**Sidoreflexin (SFXN1) in Gallus gallus**

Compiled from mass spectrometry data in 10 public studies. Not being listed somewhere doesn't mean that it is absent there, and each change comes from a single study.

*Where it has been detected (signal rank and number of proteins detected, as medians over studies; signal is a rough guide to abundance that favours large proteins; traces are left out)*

  liver [no. 440 of 3300 (2 studies, 310 to 560)]
  embryonic fibroblasts [no. 410 of 2300 (1 study)]
  brain [no. 740 of 6300 (1 study)]
  DT40 cells [no. 730 of 5100 (2 studies, 590 to 870)]
  chondrogenic micromass culture [no. 1400 of 5900 (1 study)]
  skeletal muscle [no. 730 of 1000 (1 study)]
  bursa of Fabricius (Gallus gallus with Reticuloendotheliosis virus) [no. 1900 of 5600 (1 study)]
  midbrain [no. 2600 of 5800 (1 study)]

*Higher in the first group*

  day 15 vs day 1 of chondrogenic culture [chondrogenic micromass cultures from chicken embryonic limb bud chondroprogenitor cells]: 4.7-fold (n=3)
  day 6 vs day 1 of chondrogenic culture [chondrogenic micromass cultures from chicken embryonic limb bud chondroprogenitor cells]: 2.9-fold (n=3)

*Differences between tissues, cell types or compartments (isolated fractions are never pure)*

  migrasomes (trypsin) vs cell body [Gallus gallus embryo cells]: 2.2-fold higher (n=2)